Small ribosomal subunit protein cS23y (At5g15760), Arabidopsis thaliana

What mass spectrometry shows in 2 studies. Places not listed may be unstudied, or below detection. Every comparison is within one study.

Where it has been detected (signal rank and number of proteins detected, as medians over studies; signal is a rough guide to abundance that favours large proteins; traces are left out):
* whole plant [no. 4900 of 10000 (1 study)]

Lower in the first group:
* Arabidopsis thaliana plants; carbon starvation vs control with carbon, in atg5 knockout: 2.1x (n=4)
* Arabidopsis thaliana plants; nitrogen starvation vs control with nitrogen, in atg5 knockout: 3.2x (n=4)
* Arabidopsis thaliana plants; nitrogen starvation vs control with nitrogen, in atg8 nine-gene mutant: 1.8x (n=4)